Title: EIF3J, Eukaryotic translation initiation factor 3 subunit J, Gallus gallus

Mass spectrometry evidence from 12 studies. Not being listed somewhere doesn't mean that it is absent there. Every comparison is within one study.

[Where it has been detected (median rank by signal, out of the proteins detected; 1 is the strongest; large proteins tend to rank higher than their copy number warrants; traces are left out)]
midbrain: no. 400 of 5800 (1 study)
egg tooth: no. 360 of 1400 (1 study)
DF-1 cells (Gallus gallus with Infectious bursal disease virus): no. 550 of 2900 (1 study)
DF-1 cells: no. 550 of 2800 (1 study)
upper beak epithelium: no. 440 of 1500 (1 study)
brain: no. 910 of 6300 (1 study)
DT40 cells: no. 910 of 5100 (2 studies, 770 to 1100)
bursa of Fabricius (Gallus gallus with Reticuloendotheliosis virus): no. 1200 of 5600 (1 study)
liver: no. 940 of 3300 (2 studies, 840 to 1000)
breast muscle: no. 640 of 1300 (1 study)
skeletal muscle: no. 660 of 1000 (1 study)
embryonic fibroblasts: no. 1500 of 2300 (1 study)

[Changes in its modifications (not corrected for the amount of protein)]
S122 phosphorylation (Q5ZKA4): diapause (cold storage at 16 °C for about a week) vs fresh — chicken embryos (blastoderm) — 1.7x lower (n=3)